Title: Gallus gallus HMGCL – Hydroxymethylglutaryl-CoA lyase, mitochondrial

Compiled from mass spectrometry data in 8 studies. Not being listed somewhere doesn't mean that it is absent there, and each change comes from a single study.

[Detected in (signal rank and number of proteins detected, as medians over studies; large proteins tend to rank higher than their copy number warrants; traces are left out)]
- liver | rank 480 of 3300 (2 studies, 400 to 570)
- midbrain | rank 1500 of 5800 (1 study)
- DT40 cells | rank 1600 of 5100 (2 studies, 1600 to 1700)
- chondrogenic micromass culture | rank 2600 of 5900 (1 study)
- brain | rank 3000 of 6300 (1 study)
- bursa of Fabricius (Gallus gallus with Reticuloendotheliosis virus) | rank 3400 of 5600 (1 study)

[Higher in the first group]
- day 15 vs day 1 of chondrogenic culture — chondrogenic micromass cultures from chicken embryonic limb bud chondroprogenitor cells — 1.7× (n=3)